Title: Bos taurus SDF2L1, Stromal cell-derived factor 2-like protein 1 [Q3T083]

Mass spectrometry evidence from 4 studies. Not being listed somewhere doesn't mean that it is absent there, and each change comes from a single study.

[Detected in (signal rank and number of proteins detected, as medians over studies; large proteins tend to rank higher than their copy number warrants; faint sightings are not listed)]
- oocytes | rank 380 of 840 (1 study)
- myoblasts | rank 990 of 4800 (1 study)
- testis | rank 2600 of 4400 (1 study)
- granulosa cells | rank 2700 of 4100 (1 study)